grlA (Glutaredoxin), Rhizobium favelukesii

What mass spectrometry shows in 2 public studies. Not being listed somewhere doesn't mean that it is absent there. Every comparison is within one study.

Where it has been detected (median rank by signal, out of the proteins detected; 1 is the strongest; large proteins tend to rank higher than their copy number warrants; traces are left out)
  cultured cells	no. 150 of 3300 (1 study)

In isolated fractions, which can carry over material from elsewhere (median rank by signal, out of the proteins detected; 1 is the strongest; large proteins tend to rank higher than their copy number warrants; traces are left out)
  cultured cells, cytosol	no. 110 of 1800 (1 study)
  cultured cells, membranes	no. 300 of 2800 (1 study)